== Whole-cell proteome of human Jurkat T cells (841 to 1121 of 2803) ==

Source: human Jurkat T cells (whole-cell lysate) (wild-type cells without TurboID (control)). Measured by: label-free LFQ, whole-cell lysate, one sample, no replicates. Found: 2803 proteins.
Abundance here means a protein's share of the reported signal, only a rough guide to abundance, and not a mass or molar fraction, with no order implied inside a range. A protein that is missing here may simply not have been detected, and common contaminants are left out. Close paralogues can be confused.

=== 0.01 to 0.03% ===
ABCF1 (ATP-binding cassette sub-family F member 1); ACAA1 (3-ketoacyl-CoA thiolase, peroxisomal); ACAT1 (Acetyl-CoA acetyltransferase, mitochondrial); AKR7A2 (Aflatoxin B1 aldehyde reductase member 2); ALDH9A1 (4-trimethylaminobutyraldehyde dehydrogenase); AP1M1 (AP-1 complex subunit mu-1); AP2A2 (AP-2 complex subunit alpha-2); AP2M1 (AP-2 complex subunit mu); APBB1IP (Amyloid beta A4 precursor protein-binding family B member 1-interacting protein); AQR (RNA helicase aquarius); ARCN1 (Coatomer subunit delta); ARF4 (ADP-ribosylation factor 4); ARHGEF6 (Rho guanine nucleotide exchange factor 6); ARPC4 (Actin-related protein 2/3 complex subunit 4); ASF1A (Histone chaperone ASF1A); ATAD2 (ATPase family AAA domain-containing protein 2); ATP1A1/ATP1A3 (Sodium/potassium-transporting ATPase subunit alpha-1); ATP5F1C (ATP synthase F(1) complex subunit gamma, mitochondrial); ATP5PF (ATP synthase peripheral stalk subunit F6, mitochondrial); BAZ1B (Tyrosine-protein kinase BAZ1B).
BPNT1 (3'(2'),5'-bisphosphate nucleotidase 1); BRIX1 (Ribosome biogenesis protein BRX1 homolog); BTF3L4 (Transcription factor BTF3 homolog 4); CALU (Calumenin); CAPNS1 (Calpain small subunit 1); CAT (Catalase); CBFB (Core-binding factor subunit beta); CCAR1 (Cell division cycle and apoptosis regulator protein 1); CELF2 (CUGBP Elav-like family member 2); CENPV (Centromere protein V); CHD1 (Chromodomain-helicase-DNA-binding protein 1); CHERP (Calcium homeostasis endoplasmic reticulum protein); CLIC4 (Chloride intracellular channel protein 4); CLINT1 (Clathrin interactor 1); CLNS1A (Methylosome subunit pICln); CLTA (Clathrin light chain A); CNPY2 (Protein canopy homolog 2); COPE (Coatomer subunit epsilon); COPS2 (COP9 signalosome complex subunit 2); COPS3 (COP9 signalosome complex subunit 3).
COPS5 (COP9 signalosome complex subunit 5); CORO1C (Coronin-1C); CPSF1 (Cleavage and polyadenylation specificity factor subunit 1); CRKL (Crk-like protein); CS (Citrate synthase, mitochondrial); CSNK2B (Casein kinase II subunit beta); CSTF2 (Cleavage stimulation factor subunit 2); CTBP1 (C-terminal-binding protein 1); CTNNBL1 (Beta-catenin-like protein 1); CUL4A (Cullin-4A); CUTA (Protein CutA); CYFIP2 (Cytoplasmic FMR1-interacting protein 2); DCK (Deoxycytidine kinase); DGKA (Diacylglycerol kinase alpha); DHX16 (Pre-mRNA-splicing factor ATP-dependent RNA helicase DHX16); DIS3 (Exosome complex exonuclease RRP44); DKC1 (H/ACA ribonucleoprotein complex subunit DKC1); DLD (Dihydrolipoyl dehydrogenase, mitochondrial); DNAJC8 (DnaJ homolog subfamily C member 8); DNM1L (Dynamin-1-like protein).
DNTT (DNA nucleotidylexotransferase); DOCK7 (Dedicator of cytokinesis protein 7); DYNC1I2 (Cytoplasmic dynein 1 intermediate chain 2); EIF1AX/EIF1AY (Eukaryotic translation initiation factor 1A, X-chromosomal); EIF2B1 (Translation initiation factor eIF2B subunit alpha); EIF3H (Eukaryotic translation initiation factor 3 subunit H); EIF3K (Eukaryotic translation initiation factor 3 subunit K); EIF4B (Eukaryotic translation initiation factor 4B); EIF4E (Eukaryotic translation initiation factor 4E); EIF5 (Eukaryotic translation initiation factor 5); ELAC2 (Zinc phosphodiesterase ELAC protein 2); ELP4 (Elongator complex protein 4); ENSA (Alpha-endosulfine); EPS15L1 (Epidermal growth factor receptor substrate 15-like 1); ERO1A (ERO1-like protein alpha); ERP29 (Endoplasmic reticulum resident protein 29); FAM120A (Constitutive coactivator of PPAR-gamma-like protein 1); FTSJ3 (pre-rRNA 2'-O-ribose RNA methyltransferase FTSJ3); FXR1 (RNA-binding protein FXR1); GABARAPL2 (Gamma-aminobutyric acid receptor-associated protein-like 2).
GAMT (Guanidinoacetate N-methyltransferase); GATAD2A (Transcriptional repressor p66-alpha); GCN1 (Stalled ribosome sensor GCN1); GLUD1/GLUD2 (Glutamate dehydrogenase 1, mitochondrial); GNAS (Guanine nucleotide-binding protein G(s) subunit alpha isoforms XLas); GNL1 (Guanine nucleotide-binding protein-like 1); GOT1 (Aspartate aminotransferase, cytoplasmic); GPS1 (COP9 signalosome complex subunit 1); GRHPR (Glyoxylate reductase/hydroxypyruvate reductase); GRWD1 (Glutamate-rich WD repeat-containing protein 1); GTPBP4 (GTP-binding protein 4); H1-10 (Histone H1.10); HADHA (Trifunctional enzyme subunit alpha, mitochondrial); HAGH (Hydroxyacylglutathione hydrolase, mitochondrial); HARS1 (Histidine--tRNA ligase, cytoplasmic); HDAC2 (Histone deacetylase 2); HDGFL2 (Hepatoma-derived growth factor-related protein 2); HMGCS1 (Hydroxymethylglutaryl-CoA synthase, cytoplasmic); HPF1 (Histone PARylation factor 1); HSD17B4 (Peroxisomal multifunctional enzyme type 2).
HSPBP1 (Hsp70-binding protein 1); IDH3B (Isocitrate dehydrogenase [NAD] subunit beta, mitochondrial); IDI1 (Isopentenyl-diphosphate Delta-isomerase 1); IGF2R (Cation-independent mannose-6-phosphate receptor); IKZF1 (DNA-binding protein Ikaros); IPO4 (Importin-4); IPO8 (Importin-8); IPO9 (Importin-9); IST1 (IST1 homolog); ITPA (Inosine triphosphate pyrophosphatase); JPT2 (Jupiter microtubule associated homolog 2); KCNAB2 (Voltage-gated potassium channel subunit beta-2); KIF11 (Kinesin-like protein KIF11); KIF2A (Kinesin-like protein KIF2A); KIF2C (Kinesin-like protein KIF2C); KPNA4 (Importin subunit alpha-3); LANCL1 (Glutathione S-transferase LANCL1); LAP3 (Cytosol aminopeptidase); LPXN (Leupaxin); LSM7 (U6 snRNA-associated Sm-like protein LSm7).
LUC7L3 (Luc7-like protein 3); LYAR (Cell growth-regulating nucleolar protein); LYPLA1 (Acyl-protein thioesterase 1); MANF (Mesencephalic astrocyte-derived neurotrophic factor); MAP2K1 (Dual specificity mitogen-activated protein kinase kinase 1); MAP4K4 (Mitogen-activated protein kinase kinase kinase kinase 4); MAPRE2 (Microtubule-associated protein RP/EB family member 2); METAP1 (Methionine aminopeptidase 1); MPP1 (55 kDa erythrocyte membrane protein); MRTO4 (mRNA turnover protein 4 homolog); MTA1 (Metastasis-associated protein MTA1); NAXE (NAD(P)H-hydrate epimerase); NCAPG (Condensin complex subunit 3); NCAPH (Condensin complex subunit 2); NHP2 (H/ACA ribonucleoprotein complex subunit 2); NOC4L (Nucleolar complex protein 4 homolog); NPLOC4 (Nuclear protein localization protein 4 homolog); NTPCR (Cancer-related nucleoside-triphosphatase); NUBP2 (Cytosolic Fe-S cluster assembly factor NUBP2); NUP153 (Nuclear pore complex protein Nup153).
NUP205 (Nuclear pore complex protein Nup205); NUP54 (Nucleoporin p54); OLA1 (Obg-like ATPase 1); OSBP (Oxysterol-binding protein 1); OXCT1 (Succinyl-CoA:3-ketoacid coenzyme A transferase 1, mitochondrial); PAF1 (RNA polymerase II-associated factor 1 homolog); PAFAH1B1 (Platelet-activating factor acetylhydrolase IB subunit beta); PAFAH1B2 (Platelet-activating factor acetylhydrolase IB subunit alpha2); PAPOLA (Poly(A) polymerase alpha); PDCD10 (Programmed cell death protein 10); PDCD5 (Programmed cell death protein 5); PDCD6 (Programmed cell death protein 6); PDS5B (Sister chromatid cohesion protein PDS5 homolog B); PFDN5 (Prefoldin subunit 5); PFDN6 (Prefoldin subunit 6); PFKL (ATP-dependent 6-phosphofructokinase, liver type); PHB2 (Prohibitin-2); PHF5A (PHD finger-like domain-containing protein 5A); PIN1 (Peptidyl-prolyl cis-trans isomerase NIMA-interacting 1); PITPNB (Phosphatidylinositol transfer protein beta isoform).
PLCG1 (1-phosphatidylinositol 4,5-bisphosphate phosphodiesterase gamma-1); PLRG1 (Pleiotropic regulator 1); PM20D2 (Xaa-Arg dipeptidase); POLD1 (DNA polymerase delta catalytic subunit); POLDIP3 (Polymerase delta-interacting protein 3); POLR2A (DNA-directed RNA polymerase II subunit RPB1); POLR2B (DNA-directed RNA polymerase II subunit RPB2); PPID (Peptidyl-prolyl cis-trans isomerase D); PPIH (Peptidyl-prolyl cis-trans isomerase H); PPIL1 (Peptidyl-prolyl cis-trans isomerase-like 1); PPME1 (Protein phosphatase methylesterase 1); PPP1CB (Serine/threonine-protein phosphatase PP1-beta catalytic subunit); PPP1R14B (Protein phosphatase 1 regulatory subunit 14B); PPP2R1B (Serine/threonine-protein phosphatase 2A 65 kDa regulatory subunit A beta isoform); PPP2R5D (Serine/threonine-protein phosphatase 2A 56 kDa regulatory subunit delta isoform); PPP5C (Serine/threonine-protein phosphatase 5); PPP6C (Serine/threonine-protein phosphatase 6 catalytic subunit); PPP6R3 (Serine/threonine-protein phosphatase 6 regulatory subunit 3); PQBP1 (Polyglutamine-binding protein 1); PREP (Prolyl endopeptidase).
PRKAR1A (cAMP-dependent protein kinase type I-alpha regulatory subunit); PRKRA (Interferon-inducible double-stranded RNA-dependent protein kinase activator A); PRPF4 (U4/U6 small nuclear ribonucleoprotein Prp4); PRPF40A (Pre-mRNA-processing factor 40 homolog A); PRPSAP2 (Phosphoribosyl pyrophosphate synthase-associated protein 2); PRRC2C (Protein PRRC2C); PSMB6 (Proteasome subunit beta type-6); PSMD14 (26S proteasome non-ATPase regulatory subunit 14); PTPN6 (Tyrosine-protein phosphatase non-receptor type 6); PWP2 (Periodic tryptophan protein 2 homolog); RAB11B/RAB11A (Ras-related protein Rab-11B); RAC1/RAC3 (Ras-related C3 botulinum toxin substrate 1); RAD21 (Double-strand-break repair protein rad21 homolog); RAD23B (UV excision repair protein RAD23 homolog B); RANBP3 (Ran-binding protein 3); RAVER1 (Ribonucleoprotein PTB-binding 1); RBM10 (RNA-binding protein 10); RFC1 (Replication factor C subunit 1); RHOG (Rho-related GTP-binding protein RhoG); RNF213 (E3 ubiquitin-protein ligase RNF213).
RPIA (Ribose-5-phosphate isomerase); RPL18A (Large ribosomal subunit protein eL20); RPL26L1/RPL26 (Ribosomal protein uL24-like); RPL31 (Large ribosomal subunit protein eL31); RPL34 (Large ribosomal subunit protein eL34); RPL35A (Large ribosomal subunit protein eL33); RPL38 (Large ribosomal subunit protein eL38); RRP12 (RRP12-like protein); SART3 (Spliceosome associated factor 3, U4/U6 recycling protein); SASH3 (SAM and SH3 domain-containing protein 3); SATB1 (DNA-binding protein SATB1); SCP2 (Sterol carrier protein 2); SDHA (Succinate dehydrogenase [ubiquinone] flavoprotein subunit, mitochondrial); SEC23B (Protein transport protein Sec23B); SEC24C (Protein transport protein Sec24C); SEH1L (Nucleoporin SEH1); SEPHS1 (Selenide, water dikinase 1); SF3A2 (Splicing factor 3A subunit 2); SF3B4 (Splicing factor 3B subunit 4); SGTA (Small glutamine-rich tetratricopeptide repeat-containing protein alpha).
SHMT1 (Serine hydroxymethyltransferase, cytosolic); SIN3A (Paired amphipathic helix protein Sin3a); SKIC8 (Superkiller complex protein 8); SLC3A2 (Amino acid transporter heavy chain SLC3A2); SLTM (SAFB-like transcription modulator); SMAP (Small acidic protein); SMARCB1 (SWI/SNF-related matrix-associated actin-dependent regulator of chromatin subfamily B member 1); SMARCD2 (SWI/SNF-related matrix-associated actin-dependent regulator of chromatin subfamily D member 2); SMCHD1 (Structural maintenance of chromosomes flexible hinge domain-containing protein 1); SMS (Spermine synthase); SNRPB2 (U2 small nuclear ribonucleoprotein B''); SNRPG/SNRPGP15 (Small nuclear ribonucleoprotein G); SNX1 (Sorting nexin-1); SRP54 (Signal recognition particle subunit SRP54); SRP68 (Signal recognition particle subunit SRP68); SRPK2 (SRSF protein kinase 2); SRRM1 (Serine/arginine repetitive matrix protein 1); SRSF10 (Serine/arginine-rich splicing factor 10); SRSF11 (Serine/arginine-rich splicing factor 11); SRSF5 (Serine/arginine-rich splicing factor 5).
STK26 (Serine/threonine-protein kinase 26); STOML2 (Stomatin-like protein 2, mitochondrial); SUPT6H (Transcription elongation factor SPT6); SYMPK (Symplekin); TBCB (Tubulin-folding cofactor B); TBCD (Tubulin-specific chaperone D); TBL1XR1 (F-box-like/WD repeat-containing protein TBL1XR1); TCOF1 (Treacle protein); THOC5 (THO complex subunit 5); THOP1 (Thimet oligopeptidase); THUMPD1 (THUMP domain-containing protein 1); THYN1 (Thymocyte nuclear protein 1); TIA1 (Cytotoxic granule associated RNA binding protein TIA1); TIPRL (TIP41-like protein); TMED8 (Protein TMED8); TNPO3 (Transportin-3); TPD52 (Tumor protein D52); TPD52L2 (Tumor protein D54); TPX2 (Targeting protein for Xklp2); TRMT112 (Multifunctional methyltransferase subunit TRM112-like protein).
TRMT6 (tRNA (adenine(58)-N(1))-methyltransferase non-catalytic subunit TRM6); TTC1 (Tetratricopeptide repeat protein 1); TUBA1C (Tubulin alpha-1C chain); UBR7 (Putative E3 ubiquitin-protein ligase UBR7); UBXN1 (UBX domain-containing protein 1); UFM1 (Ubiquitin-fold modifier 1); UMPS (Uridine 5'-monophosphate synthase); UROD (Uroporphyrinogen decarboxylase); USO1 (General vesicular transport factor p115); VAV1 (Proto-oncogene vav); VPS13C (Intermembrane lipid transfer protein VPS13C); VPS29 (Vacuolar protein sorting-associated protein 29); VPS4B (Vacuolar protein sorting-associated protein 4B); VTA1 (Vacuolar protein sorting-associated protein VTA1 homolog); WBP11 (WW domain-binding protein 11); WDR36 (WD repeat-containing protein 36); XRCC1 (DNA repair protein XRCC1); YLPM1 (YLP motif-containing protein 1); YTHDF2 (YTH domain-containing family protein 2); ZC3H11A (Zinc finger CCCH domain-containing protein 11A).
ZC3HAV1L (Zinc finger CCCH-type antiviral protein 1-like).